**SYK (Tyrosine-protein kinase SYK) in Homo sapiens (entries 1 to 196 of 392)**

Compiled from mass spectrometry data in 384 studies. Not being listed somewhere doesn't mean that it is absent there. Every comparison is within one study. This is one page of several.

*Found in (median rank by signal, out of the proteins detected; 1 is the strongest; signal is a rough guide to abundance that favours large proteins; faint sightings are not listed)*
  monocytes (Homo sapiens with Zika virus)  rank 160 of 2800 (1 study)
  OCI-Ly1 cells  rank 360 of 7900 (1 study)
  low-density neutrophils  rank 240 of 3200 (1 study)
  pleura  rank 310 of 5500 (1 study)
  JeKo-1 cells  rank 420 of 5500 (1 study)
  chronic lymphocytic leukemia cells  rank 360 of 3800 (3 studies, 150 to 740)
  peripheral blood mononuclear cells  rank 480 of 5900 (5 studies, 310 to 1200)
  CD34+ hematopoietic stem/progenitor cells  rank 530 of 7000 (1 study)
  NALM-6 cells  rank 610 of 8100 (1 study)
  neutrophils  rank 410 of 3100 (4 studies, 290 to 670)
  B-ALL cells  rank 330 of 1800 (1 study)
  OCI-AML2 cells  rank 570 of 5200 (2 studies, 510 to 630)
  blood neutrophils  rank 480 of 3500 (10 studies, middle half 310 to 650)
  platelets  rank 460 of 3100 (7 studies, 160 to 790)
  tonsil  rank 580 of 5000 (1 study)
  U1 cells (Homo sapiens with Human immunodeficiency virus 1)  rank 680 of 6400 (1 study)
  blood platelets  rank 430 of 2600 (4 studies, 200 to 750)
  iPSC-derived microglia  rank 600 of 4800 (4 studies, 240 to 1300)
  OCI-AML5 cells  rank 680 of 5900 (1 study)
  SIG-M5 cells  rank 710 of 5800 (1 study)
  THP-1 macrophages (Homo sapiens with Vaccinia virus)  rank 790 of 7200 (1 study)
  SW480 and SW620 cells  rank 580 of 3700 (1 study)
  vertebral bone marrow  rank 270 of 760 (1 study)
  naive B cells  rank 590 of 3300 (2 studies, 470 to 700)
  AML blasts  rank 780 of 5800 (2 studies, 680 to 880)
  KG-1a cells  rank 800 of 6000 (1 study)
  vertebra bone marrow  rank 770 of 5400 (1 study)
  Mono-Mac-6 cells  rank 850 of 6000 (1 study)
  THP-1 cells (Homo sapiens with Semliki Forest virus)  rank 770 of 4900 (1 study)
  monocytes  rank 600 of 2900 (4 studies, 150 to 740)
  TEX cells  rank 920 of 6800 (1 study)
  intermediate monocytes  rank 720 of 4100 (1 study)
  3D bone model  rank 650 of 3300 (1 study)
  skin-derived mast cells  rank 720 of 4100 (1 study)
  bronchoalveolar lavage fluid  rank 780 of 4600 (1 study)
  KG-1 cells  rank 920 of 6000 (1 study)
  ML-2 cells  rank 900 of 5800 (1 study)
  MM6 cells  rank 920 of 5900 (1 study)
  OCI cells  rank 640 of 2900 (1 study)
  B cells  rank 650 of 2900 (3 studies, 59 to 1500)
  OCI-AML3 cells  rank 800 of 4300 (3 studies, 610 to 1300)
  sputum  rank 620 of 2600 (1 study)
  white blood cells  rank 580 of 2100 (2 studies, 300 to 860)
  Burkitt lymphoma tumor  rank 880 of 4900 (1 study)
  peripheral blood leukocytes  rank 820 of 4100 (1 study)
  AML cells  rank 1000 of 5800 (4 studies, 910 to 1800)
  THP-1 macrophages  rank 970 of 5200 (8 studies, middle half 810 to 2000)
  monocyte-derived macrophages  rank 840 of 3900 (10 studies, middle half 690 to 1200)
  PLB-985 cells  rank 1000 of 5900 (1 study)
  MV4-11 cells  rank 1100 of 6300 (6 studies, 760 to 1800)
  monocyte-derived mature dendritic cells (Homo sapiens with Human alphaherpesvirus 2)  rank 890 of 3900 (1 study)
  blood serum  rank 530 of 1300 (1 study)
  CD34+ bone marrow cells  rank 940 of 4100 (1 study)
  PL-21 cells  rank 1100 of 5700 (1 study)
  U937 cells  rank 1100 of 5400 (6 studies, 720 to 1500)
  HL-60 cells  rank 1100 of 5400 (5 studies, 890 to 3500)
  peripheral blood leukemia cells  rank 1100 of 5600 (3 studies, 830 to 1500)
  LS1034 cells  rank 1400 of 7900 (1 study)
  leukocytes  rank 460 of 880 (1 study)
  peripheral blood AML blasts  rank 1200 of 5500 (1 study)
  NB4 cells  rank 1100 of 4900 (2 studies, 1000 to 1200)
  circulating osteoprogenitor cells  rank 870 of 2900 (1 study)
  mobilized peripheral blood CD34+ cells  rank 1500 of 8300 (1 study)
  KBM-7 cells  rank 1400 of 7500 (1 study)
  pelvis bone marrow  rank 1200 of 5500 (1 study)
  THP-1 cells  rank 1100 of 4800 (17 studies, middle half 830 to 1500)
  HaCaT cells (Homo sapiens with Human alphaherpesvirus 1)  rank 1300 of 5800 (1 study)
  leukemic stem/progenitor cells  rank 1500 of 7800 (1 study)
  blood  rank 1000 of 3400 (1 study)
  microglia  rank 1500 of 7200 (1 study)
  RS4;11 cells  rank 1300 of 5800 (1 study)
  mature monocyte-derived dendritic cells (Homo sapiens with human herpesvirus 1)  rank 1100 of 3800 (1 study)
  BxPC-3 cells  rank 1000 of 3400 (2 studies)
  EOL-1 cells  rank 1300 of 5900 (1 study)
  SKM-1 cells  rank 1400 of 6000 (1 study)
  monocyte-derived mature dendritic cells (Homo sapiens with Human alphaherpesvirus 1)  rank 1100 of 3900 (1 study)
  urothelial cells  rank 1600 of 7500 (1 study)
  KARPAS-45 cells  rank 1100 of 3400 (1 study)
  urothelial cells (Homo sapiens with BK polyomavirus)  rank 1600 of 7500 (1 study)
  mature monocyte-derived dendritic cells  rank 1100 of 3800 (1 study)
  bone marrow leukemic blasts  rank 880 of 2200 (1 study)
  macrophages  rank 1200 of 3600 (2 studies, 850 to 1500)
  monocyte-derived mature dendritic cells  rank 1200 of 3900 (1 study)
  adipose tissue mast cells  rank 1000 of 3000 (1 study)
  pelvis  rank 1400 of 5400 (1 study)
  GP2d cells  rank 1500 of 6200 (1 study)
  SW480 cells  rank 1600 of 6900 (7 studies, 440 to 3300)
  bone marrow  rank 1200 of 3800 (2 studies, 650 to 1800)
  Ramos cells  rank 1500 of 5500 (4 studies, 280 to 2200)
  SEM cells  rank 1800 of 8100 (1 study)
  LOUCY cells  rank 1200 of 3600 (1 study)
  skin mast cells  rank 1100 of 2900 (1 study)
  synovial membrane  rank 1700 of 7000 (1 study)
  SD-1 cells  rank 1500 of 5700 (1 study)
  HEL92.1.7 cells  rank 1600 of 5800 (1 study)
  lymphoma cell lines  rank 2000 of 9100 (1 study)
  lymphoblastoid cells  rank 1300 of 3600 (2 studies, 740 to 1800)
  vertebra  rank 1600 of 5700 (1 study)
  sonicate fluid  rank 1100 of 2700 (1 study)
  pancreatic tumor  rank 2000 of 8200 (2 studies)
  MOLM-13 cells  rank 1600 of 4800 (4 studies, 1100 to 2700)
  KM12L4a cells  rank 1700 of 5600 (1 study)
  iPSC-derived macrophages  rank 1500 of 4500 (4 studies, 1000 to 1600)
  Ishikawa cells  rank 1900 of 6800 (1 study)
  acute myeloid leukemia cells  rank 1500 of 4300 (1 study)
  SW620 cells  rank 1600 of 5000 (6 studies, 810 to 1800)
  OE33 cells  rank 1400 of 3700 (1 study)
  low-grade serous ovarian cancer cells  rank 1300 of 3400 (1 study)
  mature monocyte-derived dendritic cells (Homo sapiens with human herpesvirus 2)  rank 1400 of 3800 (1 study)
  ovarian tumor  rank 2000 of 7300 (3 studies, 1400 to 4000)
  skull bone marrow  rank 1600 of 4300 (1 study)
  tumor  rank 1900 of 6200 (1 study)
  oral squamous cell carcinoma  rank 1700 of 4600 (1 study)
  melanoma  rank 2200 of 7300 (1 study)
  liver metastasis  rank 2100 of 7000 (1 study)
  colorectal cancer organoids  rank 2000 of 6200 (3 studies, 750 to 2500)
  tear fluid  rank 1500 of 3200 (2 studies, 1300 to 1700)
  lung  rank 2000 of 5800 (5 studies, 1400 to 3000)
  thyroid gland  rank 1700 of 4100 (2 studies, 1000 to 2400)
  spleen  rank 1500 of 3200 (1 study)
  uterine fluid  rank 1300 of 2400 (1 study)
  organotypic epidermis  rank 2200 of 6700 (1 study)
  UT-7 cells  rank 2100 of 5900 (1 study)
  gingival crevicular fluid (Homo sapiens with microbial community)  rank 1400 of 2500 (1 study)
  skull  rank 2000 of 5100 (1 study)
  lung tumor  rank 1900 of 4700 (5 studies, 1000 to 3100)
  MM.1S cells  rank 2100 of 5900 (7 studies, 960 to 3500)
  thrombus  rank 1400 of 2300 (1 study)
  esophagus  rank 2200 of 5800 (3 studies, 1400 to 2900)
  endometrium  rank 1800 of 4000 (1 study)
  metastatic pancreatic ductal adenocarcinoma tumor  rank 2500 of 7000 (1 study)
  SW1463 cells  rank 2800 of 8600 (1 study)
  RKO cells  rank 2600 of 7100 (4 studies, 1700 to 4400)
  patient-derived tumoroids  rank 2500 of 6600 (1 study)
  THP-1 cells (Homo sapiens with Mycobacterium marinum)  rank 1700 of 3100 (1 study)
  kidney  rank 2100 of 4600 (2 studies, 300 to 3900)
  OE19 cells  rank 1800 of 3200 (1 study)
  MCF7 and T47D cells  rank 2700 of 7400 (1 study)
  mesenchymal stem cells  rank 2700 of 7500 (1 study)
  ME-1 cells  rank 2400 of 5800 (1 study)
  colorectal tumor  rank 2000 of 4000 (5 studies, 1600 to 3400)
  colon mucosa  rank 2100 of 4200 (3 studies, 1800 to 2500)
  ileum  rank 1900 of 3500 (1 study)
  pancreatic stroma  rank 2400 of 5300 (1 study)
  breast tumor  rank 2500 of 5800 (2 studies)
  carotid atherosclerotic plaque  rank 2200 of 4400 (1 study)
  intestinal organoid monolayers (Homo sapiens with microbial community)  rank 2600 of 6300 (1 study)
  MEG-01 cells  rank 2900 of 7300 (2 studies, 1900 to 3900)
  MDA-MB-468 cells  rank 3200 of 8800 (2 studies)
  liver  rank 2700 of 6300 (4 studies, 2400 to 4000)
  NCI-H660 cells  rank 3300 of 9500 (1 study)
  LS180 cells  rank 3500 of 11000 (1 study)
  K029A cells  rank 2800 of 6600 (1 study)
  mammary epithelial and breast cancer cell lines  rank 2300 of 4300 (1 study)
  HEL cells  rank 2600 of 5500 (1 study)
  colon organoids  rank 2600 of 5400 (2 studies, 1900 to 3300)
  jejunal mucosa  rank 2800 of 6400 (1 study)
  fibroblastic foci  rank 1800 of 2700 (1 study)
  Merkel cell carcinoma xenograft tumor (Homo sapiens with Mus musculus)  rank 3700 of 11000 (1 study)
  jejunal enterocytes  rank 2800 of 6200 (1 study)
  skin  rank 2500 of 4700 (3 studies, 2300 to 2800)
  breast  rank 2800 of 5900 (1 study)
  colon  rank 2400 of 4400 (5 studies, 980 to 3000)
  tumor-associated macrophages  rank 2500 of 4700 (2 studies, 1400 to 3600)
  bronchial epithelial cells  rank 2300 of 3700 (1 study)
  Jurkat cells  rank 3300 of 7900 (4 studies, 2800 to 4900)
  KM12SM cells  rank 3100 of 6700 (1 study)
  urinary bladder  rank 2500 of 4600 (1 study)
  germinal vesicle oocytes  rank 2900 of 6000 (1 study)
  pancreas  rank 3000 of 6300 (2 studies, 2800 to 3200)
  MUTZ-3 cells  rank 2500 of 4200 (1 study)
  stratum corneum  rank 2300 of 3500 (1 study)
  exocrine pancreas parenchyma  rank 3000 of 5900 (1 study)
  KM12C cells  rank 3300 of 6800 (1 study)
  nasal mucosa  rank 2500 of 4000 (1 study)
  colon goblet cells  rank 3300 of 6800 (1 study)
  ovarian carcinoma  rank 2700 of 4400 (1 study)
  A-498 cells  rank 3500 of 7400 (1 study)
  head and neck squamous cell carcinoma tumor  rank 3900 of 9200 (1 study)
  D283 Med cells  rank 4000 of 9600 (1 study)
  intestinal epithelial cell monolayers  rank 3100 of 5500 (1 study)
  kidney cortex  rank 3300 of 6200 (1 study)
  DAOY cells  rank 3500 of 7000 (1 study)
  TT cells  rank 3800 of 8100 (1 study)
  K562 cells  rank 3500 of 7000 (12 studies, middle half 2600 to 4200)
  kidney tubulointerstitium  rank 3500 of 6800 (1 study)
  induced neurons  rank 4000 of 8700 (2 studies, 1800 to 6200)
  RPMI-8226 cells  rank 3300 of 6200 (2 studies, 3200 to 3500)
  Kasumi-1 cells  rank 3000 of 5000 (2 studies, 2500 to 3600)
  SCaBER cells  rank 3100 of 5400 (1 study)
  DLD-1 cells  rank 3800 of 7800 (4 studies, 2900 to 5100)
  colorectal adenoma  rank 3200 of 5200 (2 studies, 2900 to 3400)
  pancreatic islets  rank 3000 of 4700 (1 study)
  Flp-In 293 cells  rank 3900 of 7700 (1 study)
  HaCaT cells  rank 4100 of 8400 (3 studies, 1300 to 4600)
  transplanted colon organoids  rank 3100 of 4700 (1 study)